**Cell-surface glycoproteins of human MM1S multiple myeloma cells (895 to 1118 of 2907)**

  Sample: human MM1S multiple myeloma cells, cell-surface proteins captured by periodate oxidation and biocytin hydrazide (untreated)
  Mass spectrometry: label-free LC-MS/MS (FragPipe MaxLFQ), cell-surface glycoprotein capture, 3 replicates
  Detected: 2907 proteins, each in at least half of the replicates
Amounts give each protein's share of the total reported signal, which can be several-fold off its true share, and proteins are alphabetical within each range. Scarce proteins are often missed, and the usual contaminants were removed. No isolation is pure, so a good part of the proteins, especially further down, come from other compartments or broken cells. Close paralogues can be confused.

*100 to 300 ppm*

| gene | name | known location |
| --- | --- | --- |
| ABCC4 | ATP-binding cassette sub-family C member 4 | basolateral cell membrane and apical cell membrane |
| ABHD12 | Lysophosphatidylserine lipase ABHD12 | endoplasmic reticulum |
| ACOT9 | Acyl-coenzyme A thioesterase 9, mitochondrial | mitochondrion |
| ACSL3 | Fatty acid CoA ligase Acsl3 | mitochondrion and peroxisome |
| ACTR3 | Actin-related protein 3 | cytoplasm and cytoskeleton |
| AFG3L2 | Mitochondrial inner membrane m-AAA protease component AFG3L2 | mitochondrion |
| AIFM1 | Apoptosis-inducing factor 1, mitochondrial | mitochondrion and cytoplasm |
| AIMP1 | Aminoacyl tRNA synthase complex-interacting multifunctional protein 1 | nucleus and cytoplasm |
| ALDH1L2 | Mitochondrial 10-formyltetrahydrofolate dehydrogenase | mitochondrion |
| ALG5 | Dolichyl-phosphate beta-glucosyltransferase | endoplasmic reticulum |
| ALG8 | Dolichyl pyrophosphate Glc1Man9GlcNAc2 alpha-1,3-glucosyltransferase | endoplasmic reticulum |
| ANP32E | Acidic leucine-rich nuclear phosphoprotein 32 family member E | cytoplasm and nucleus |
| AP1M1 | AP-1 complex subunit mu-1 | Golgi and cytoplasmic vesicle |
| AP2A1 | AP-2 complex subunit alpha-1 | cell membrane and membrane |
| AP2B1 | AP-2 complex subunit beta | cell membrane and membrane |
| APOBEC3C | DNA dC->dU-editing enzyme APOBEC-3C | nucleus and cytoplasm |
| APRT | Adenine phosphoribosyltransferase | cytoplasm |
| ASNS | Asparagine synthetase [glutamine-hydrolyzing] |  |
| ATP13A3 | Polyamine-transporting ATPase 13A3 | recycling endosome membrane and early endosome membrane |
| ATP5F1D | ATP synthase F(1) complex subunit delta, mitochondrial | mitochondrion |
| ATP5MF | ATP synthase F(0) complex subunit f, mitochondrial | mitochondrion |
| ATP6AP1 | V-type proton ATPase subunit S1 | endoplasmic reticulum and cytoplasmic vesicle |
| ATP6V0D1 | V-type proton ATPase subunit d 1 | membrane and lysosome |
| ATP7A | Copper-transporting ATPase 1 | Golgi and cell membrane |
| BPNT2 | Golgi-resident adenosine 3',5'-bisphosphate 3'-phosphatase | Golgi |
| BTN3A2 | Butyrophilin subfamily 3 member A2 | cell membrane |
| CACYBP | Calcyclin-binding protein | nucleus and cytoplasm |
| CAMK2G | Calcium/calmodulin-dependent protein kinase type II subunit gamma | sarcoplasmic reticulum membrane |
| CASP10 | Caspase-10 |  |
| CCAR2 | Cell cycle and apoptosis regulator protein 2 | nucleus and cytoplasm |
| CDK6 | Cyclin-dependent kinase 6 | cytoplasm and nucleus |
| CLU | Clusterin | secreted and cytoplasm |
| CMPK1 | UMP-CMP kinase | nucleus and cytoplasm |
| CNNM3 | Metal transporter CNNM3 | cell membrane |
| CNTN1 | Contactin-1 | cell membrane |
| COPZ1 | Coatomer subunit zeta-1 | cytoplasm and Golgi |
| COX5B | Cytochrome c oxidase subunit 5B, mitochondrial | mitochondrion |
| COX6C | Cytochrome c oxidase subunit 6C | mitochondrion |
| COX7A2 | Cytochrome c oxidase subunit 7A2, mitochondrial | mitochondrion |
| CPT1A | Carnitine O-palmitoyltransferase 1, liver isoform | mitochondrion |
| CS | Citrate synthase, mitochondrial | mitochondrion |
| CUL2 | Cullin-2 | nucleus |
| CYBB | NADPH oxidase 2 | cell membrane |
| CYRIB | CYFIP-related Rac1 interactor B | membrane and mitochondrion |
| DARS1 | Aspartate--tRNA ligase, cytoplasmic | cytoplasm and cytosol |
| DBN1 | Drebrin | cytoplasm and cell projection |
| DCBLD1 | Discoidin, CUB and LCCL domain-containing protein 1 | membrane |
| DEPTOR | DEP domain-containing mTOR-interacting protein | lysosome |
| DHRS7 | Dehydrogenase/reductase SDR family member 7 | endoplasmic reticulum |
| DIAPH1 | Protein diaphanous homolog 1 | cell membrane and cell projection |
| DIMT1 | Dimethyladenosine transferase | nucleus and nucleoplasm |
| DNAJC10 | DnaJ homolog subfamily C member 10 | endoplasmic reticulum |
| DNAJC13 | DnaJ homolog subfamily C member 13 | early endosome and early endosome membrane |
| DPYSL2 | Dihydropyrimidinase-related protein 2 | cytoplasm and cytosol |
| DRG2 | Developmentally-regulated GTP-binding protein 2 | nucleus and cytoplasm |
| EDEM3 | ER degradation-enhancing alpha-mannosidase-like protein 3 | endoplasmic reticulum |
| EEF1E1 | Eukaryotic translation elongation factor 1 epsilon-1 | cytoplasm and cytosol |
| EFNB1 | Ephrin-B1 | cell membrane and membrane raft |
| EFTUD2 | 116 kDa U5 small nuclear ribonucleoprotein component | nucleus |
| EHD1 | EH domain-containing protein 1 | recycling endosome membrane and early endosome membrane |
| EIF2S3 | Eukaryotic translation initiation factor 2 subunit 3 | cytoplasm and cytosol |
| EPB41L2 | Band 4.1-like protein 2 | cytoplasm and cytoskeleton |
| ESYT2 | Extended synaptotagmin-2 | cell membrane and endoplasmic reticulum |
| FAF2 | FAS-associated factor 2 | cytoplasm and lipid droplet |
| FEN1 | Flap endonuclease 1 | nucleus and nucleolus |
| FLOT1 | Flotillin-1 | cell membrane and endosome |
| FLVCR1 | Choline/ethanolamine transporter FLVCR1 | cell membrane and mitochondrion |
| FUS | RNA-binding protein FUS | nucleus |
| GALK1 | Galactokinase |  |
| GARS1 | Glycine--tRNA ligase | cytoplasm and cell projection |
| GNAI3 | Guanine nucleotide-binding protein G(i) subunit alpha-3 | cytoplasm and cell membrane |
| GOLIM4 | Golgi integral membrane protein 4 | Golgi and endosome membrane |
| GOLM1 | Golgi membrane protein 1 | Golgi |
| GPAA1 | GPI-anchor transamidase component GPAA1 | endoplasmic reticulum |
| GPR108 | Protein GPR108 | Golgi |
| GRPEL1 | GrpE protein homolog 1, mitochondrial | mitochondrion |
| GSTK1 | Glutathione S-transferase kappa 1 | peroxisome |
| GYG1 | Glycogenin-1 | cytoplasm and nucleus |
| HBS1L | HBS1-like protein | cytoplasm |
| HCFC1 | Host cell factor 1 | cytoplasm and nucleus |
| HNRNPAB | Heterogeneous nuclear ribonucleoprotein A/B | nucleus and cytoplasm |
| HNRNPDL | Heterogeneous nuclear ribonucleoprotein D-like | nucleus and cytoplasm |
| HS2ST1 | Heparan sulfate 2-O-sulfotransferase 1 | Golgi |
| HSD17B10 | 3-hydroxyacyl-CoA dehydrogenase type-2 | mitochondrion |
| HSD17B4 | Peroxisomal multifunctional enzyme type 2 | peroxisome |
| HSPA13 | Heat shock 70 kDa protein 13 | microsome and endoplasmic reticulum |
| HUWE1 | E3 ubiquitin-protein ligase HUWE1 | cytoplasm and nucleus |
| IGF2BP3 | Insulin-like growth factor 2 mRNA-binding protein 3 | nucleus and cytoplasm |
| IL6R | Interleukin-6 receptor subunit alpha | cell membrane and secreted |
| IL6ST | Interleukin-6 receptor subunit beta | cell membrane and secreted |
| ITGB5 | Integrin beta-5 | cell membrane |
| ITM2C | Integral membrane protein 2C | lysosome and cell membrane |
| ITPA | Inosine triphosphate pyrophosphatase | cytoplasm |
| ITPR3 | Inositol 1,4,5-trisphosphate-gated calcium channel ITPR3 | endoplasmic reticulum and cytoplasmic vesicle |
| JUP | Junction plakoglobin | cell junction and adherens junction |
| KPNA2 | Importin subunit alpha-1 | cytoplasm and nucleus |
| KPNA4 | Importin subunit alpha-3 | cytoplasm and nucleus |
| LAMP5 | Lysosome-associated membrane glycoprotein 5 | cell membrane and cytoplasmic vesicle |
| LARS2 | Leucine--tRNA ligase, mitochondrial | mitochondrion |
| LMF2 | Lipase maturation factor 2 | endoplasmic reticulum |
| LMNB1 | Lamin-B1 | nucleus |
| LRRC8A | Volume-regulated anion channel subunit LRRC8A | cell membrane and lysosome |
| MAP4 | Microtubule-associated protein 4 | cytoplasm and cytoskeleton |
| MBOAT7 | Membrane-bound acylglycerophosphatidylinositol O-acyltransferase MBOAT7 | endoplasmic reticulum |
| MCM3 | DNA replication licensing factor MCM3 | nucleus and chromosome |
| MEF2C | Myocyte-specific enhancer factor 2C | nucleus and cytoplasm |
| MESD | LRP chaperone MESD | endoplasmic reticulum |
| MGST3 | Glutathione S-transferase 3, mitochondrial | mitochondrion |
| MLEC | Malectin | endoplasmic reticulum |
| MME | Neprilysin | cell membrane |
| MRPL10 | Large ribosomal subunit protein uL10m | mitochondrion |
| MRPL13 | Large ribosomal subunit protein uL13m | mitochondrion |
| MRPL3 | Large ribosomal subunit protein uL3m | mitochondrion |
| MRPL37 | Large ribosomal subunit protein mL37 | mitochondrion |
| MRPS22 | Small ribosomal subunit protein mS22 | mitochondrion |
| MRPS9 | Small ribosomal subunit protein uS9m | mitochondrion |
| MSH2 | DNA mismatch repair protein Msh2 | nucleus and chromosome |
| MSH6 | DNA mismatch repair protein Msh6 | nucleus and chromosome |
| MTPN | Myotrophin | cytoplasm and nucleus |
| MVP | Major vault protein | cytoplasm and nucleus |
| NCAPG | Condensin complex subunit 3 | nucleus and cytoplasm |
| NCBP1 | Nuclear cap-binding protein subunit 1 | nucleus and cytoplasm |
| NCKAP1L | Nck-associated protein 1-like | cell membrane and cytoplasm |
| NDUFA10 | NADH dehydrogenase [ubiquinone] 1 alpha subcomplex subunit 10, mitochondrial | mitochondrion |
| NDUFS3 | NADH dehydrogenase [ubiquinone] iron-sulfur protein 3, mitochondrial | mitochondrion |
| NDUFS7 | NADH dehydrogenase [ubiquinone] iron-sulfur protein 7, mitochondrial | mitochondrion |
| NDUFS8 | NADH dehydrogenase [ubiquinone] iron-sulfur protein 8, mitochondrial | mitochondrion |
| NGLY1 | Peptide-N(4)-(N-acetyl-beta-glucosaminyl)asparagine amidase | cytoplasm |
| NHERF1 | Na(+)/H(+) exchange regulatory cofactor NHE-RF1 | cytoplasm and apical cell membrane |
| NIFK | MKI67 FHA domain-interacting nucleolar phosphoprotein | nucleus and nucleolus |
| NME1 | Nucleoside diphosphate kinase A | cytoplasm and nucleus |
| NOP2 | 28S rRNA (cytosine(4447)-C(5))-methyltransferase | nucleus and nucleolus |
| NPLOC4 | Nuclear protein localization protein 4 homolog | cytoplasm and cytosol |
| NUBP2 | Cytosolic Fe-S cluster assembly factor NUBP2 | nucleus and cytoplasm |
| NUP107 | Nuclear pore complex protein Nup107 | nucleus and nuclear pore complex |
| NUP155 | Nuclear pore complex protein Nup155 | nucleus and nuclear pore complex |
| NUP188 | Nucleoporin NUP188 | nucleus and nuclear pore complex |
| NUP93 | Nuclear pore complex protein Nup93 | nucleus and nuclear pore complex |
| OAT | Ornithine aminotransferase, mitochondrial | mitochondrion |
| PDS5A | Sister chromatid cohesion protein PDS5 homolog A | nucleus |
| PDXDC1 | Pyridoxal-dependent decarboxylase domain-containing protein 1 |  |
| PES1 | Pescadillo homolog | nucleus and nucleolus |
| PGAM1 | Phosphoglycerate mutase 1 |  |
| PMPCB | Mitochondrial-processing peptidase subunit beta | mitochondrion |
| PNO1 | RNA-binding protein PNO1 | nucleus and nucleolus |
| POLR2B | DNA-directed RNA polymerase II subunit RPB2 | nucleus |
| PPA2 | Inorganic pyrophosphatase 2, mitochondrial | mitochondrion |
| PPAN | Suppressor of SWI4 1 homolog | nucleus and nucleolus |
| PPP1CB | Serine/threonine-protein phosphatase PP1-beta catalytic subunit | cytoplasm and nucleus |
| PRPF3 | U4/U6 small nuclear ribonucleoprotein Prp3 | nucleus |
| PSMA4 | Proteasome subunit alpha type-4 | cytoplasm and nucleus |
| PSMA5 | Proteasome subunit alpha type-5 | cytoplasm and nucleus |
| PSMD2 | 26S proteasome non-ATPase regulatory subunit 2 |  |
| PSMD7 | 26S proteasome non-ATPase regulatory subunit 7 |  |
| PSMD8 | 26S proteasome non-ATPase regulatory subunit 8 |  |
| PUF60 | Poly(U)-binding-splicing factor PUF60 | nucleus |
| RAB14 | Ras-related protein Rab-14 | recycling endosome and early endosome membrane |
| RAD21 | Double-strand-break repair protein rad21 homolog | nucleus and chromosome |
| RAE1 | mRNA export factor RAE1 | cytoplasm and nucleus |
| RAP1GDS1 | Rap1 GTPase-GDP dissociation stimulator 1 | cytoplasm and cytosol |
| RASSF5 | Ras association domain-containing protein 5 | cytoplasm and cytoskeleton |
| RBM15 | RNA-binding protein 15 | nucleus and nucleoplasm |
| RCC2 | Protein RCC2 | nucleus and nucleolus |
| RFC2 | Replication factor C subunit 2 | nucleus |
| RFT1 | Man(5)GlcNAc(2)-PP-dolichol translocation protein RFT1 | endoplasmic reticulum |
| RHEB | GTP-binding protein Rheb | endomembrane system and lysosome |
| RHOA | Transforming protein RhoA | cell membrane and cytoplasm |
| RPA1 | Replication protein A 70 kDa DNA-binding subunit | nucleus and pml body |
| RPL36AL | Ribosomal protein eL42-like | cytoplasm |
| RRS1 | Ribosome biogenesis regulatory protein homolog | nucleus and nucleolus |
| RUFY1 | RUN and FYVE domain-containing protein 1 | early endosome membrane |
| RUVBL2 | RuvB-like 2 | nucleus and nucleoplasm |
| S100A6 | Protein S100-A6 | nucleus and cytoplasm |
| SART3 | Spliceosome associated factor 3, U4/U6 recycling protein | nucleus and nucleoplasm |
| SCD | Stearoyl-CoA desaturase | endoplasmic reticulum |
| SCPEP1 | Retinoid-inducible serine carboxypeptidase | secreted |
| SDF2 | Stromal cell-derived factor 2 | secreted |
| SDF2L1 | Stromal cell-derived factor 2-like protein 1 | endoplasmic reticulum |
| SEC31A | Protein transport protein Sec31A | cytoplasm and cytoplasmic vesicle |
| SEC63 | Translocation protein SEC63 homolog | endoplasmic reticulum |
| SEPTIN9 | Septin-9 | cytoplasm and cytoskeleton |
| SERBP1 | SERPINE1 mRNA-binding protein 1 | cytoplasm and nucleus |
| SET | Protein SET | cytoplasm and cytosol |
| SF3B3 | Splicing factor 3B subunit 3 | nucleus |
| SIRPA | Tyrosine-protein phosphatase non-receptor type substrate 1 | membrane |
| SKIC3 | Superkiller complex protein 3 | cytoplasm and nucleus |
| SLC2A3 | Solute carrier family 2, facilitated glucose transporter member 3 | cell membrane and perikaryon |
| SLC37A4 | Glucose-6-phosphate exchanger SLC37A4 | endoplasmic reticulum |
| SMARCA4 | SWI/SNF-related matrix-associated actin-dependent regulator of chromatin subfamily A member 4 | nucleus |
| SMARCB1 | SWI/SNF-related matrix-associated actin-dependent regulator of chromatin subfamily B member 1 | nucleus |
| SMC1A | Structural maintenance of chromosomes protein 1A | nucleus and chromosome |
| SNRNP70 | U1 small nuclear ribonucleoprotein 70 kDa | nucleus and nucleoplasm |
| SNRPF | Small nuclear ribonucleoprotein F | cytoplasm and cytosol |
| SON | Protein SON | nucleus |
| SPPL2B | Signal peptide peptidase-like 2B | cell membrane and Golgi |
| SPTBN1 | Spectrin beta chain, non-erythrocytic 1 | cytoplasm and cytoskeleton |
| SRRT | Serrate RNA effector molecule homolog | nucleus and nucleoplasm |
| SRSF11 | Serine/arginine-rich splicing factor 11 | nucleus |
| SRSF3 | Serine/arginine-rich splicing factor 3 | nucleus and cytoplasm |
| SSRP1 | FACT complex subunit SSRP1 | nucleus and nucleolus |
| STAG2 | Cohesin subunit SA-2 | nucleus and chromosome |
| STIP1 | Stress-induced-phosphoprotein 1 | cytoplasm and nucleus |
| STK10 | Serine/threonine-protein kinase 10 | cell membrane |
| STK4 | Serine/threonine-protein kinase 4 | cytoplasm and nucleus |
| SUN2 | SUN domain-containing protein 2 | nucleus and endosome membrane |
| SYNGR2 | Synaptogyrin-2 | cytoplasmic vesicle membrane and cytoplasmic vesicle |
| TAP1 | Antigen peptide transporter 1 | endoplasmic reticulum |
| TAP2 | Antigen peptide transporter 2 | endoplasmic reticulum |
| TCOF1 | Treacle protein | nucleus and nucleolus |
| TFAM | Transcription factor A, mitochondrial | mitochondrion |
| THRAP3 | Thyroid hormone receptor-associated protein 3 | nucleus and nucleoplasm |
| TMED10 | Transmembrane emp24 domain-containing protein 10 | endoplasmic reticulum and Golgi |
| TMEM43 | Transmembrane protein 43 | endoplasmic reticulum and nucleus |
| TMEM97 | Sigma intracellular receptor 2 | rough endoplasmic reticulum membrane and nucleus |
| TMPO | Lamina-associated polypeptide 2, isoform alpha | nucleus and chromosome |
| TMX1 | Thioredoxin-related transmembrane protein 1 | endoplasmic reticulum and mitochondrion |
| TNPO1 | Transportin-1 | cytoplasm and nucleus |
| TNS3 | Tensin-3 | cell junction and focal adhesion |
| TRAM2 | Translocating chain-associated membrane protein 2 | membrane |
| TRMT10C | tRNA methyltransferase 10 homolog C | mitochondrion |
| UNC45A | Protein unc-45 homolog A | cytoplasm and perinuclear region |
| VPS13C | Intermembrane lipid transfer protein VPS13C | mitochondrion and lipid droplet |
| WDR1 | WD repeat-containing protein 1 | cytoplasm and cytoskeleton |
| XRN2 | 5'-3' exoribonuclease 2 | nucleus and nucleolus |